## Mus musculus Homeobox protein OTX1 (Otx1)

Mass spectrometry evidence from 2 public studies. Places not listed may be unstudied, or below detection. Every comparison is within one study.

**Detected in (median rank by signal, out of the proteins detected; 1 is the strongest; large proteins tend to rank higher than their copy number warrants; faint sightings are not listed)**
• cone photoreceptors  #440 of 1100 (1 study)

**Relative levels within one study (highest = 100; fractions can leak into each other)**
• fractions of neural stem cells: nucleus 100, whole 43, cytosol 13

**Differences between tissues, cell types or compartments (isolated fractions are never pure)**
• nucleus vs whole cell input [mouse neural stem cells]: 2.1x higher (n=4)
• nucleus vs cytosol [mouse neural stem cells]: 7.1x higher (n=4)